Title: Streptomyces coelicolor SCO4258 – Hydrolytic protein

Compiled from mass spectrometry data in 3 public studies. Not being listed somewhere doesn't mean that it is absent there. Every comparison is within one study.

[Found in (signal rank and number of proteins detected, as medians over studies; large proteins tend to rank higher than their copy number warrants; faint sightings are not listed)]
cultured cells  #1200 of 2000 (3 studies, 820 to 1400)

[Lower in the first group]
strain 2H1I vs wild type — Streptomyces coelicolor colonies grown on SFM agar — 2.2-fold (n=3)
strain 9H1A vs wild type — Streptomyces coelicolor colonies grown on SFM agar — 2.5-fold (n=3)
atrA overexpression vs empty vector, both in scbA deletion strain, 27 h — Streptomyces coelicolor A3(2) scbA deletion strains grown on solid 79NG medium — 4.8-fold (n=3)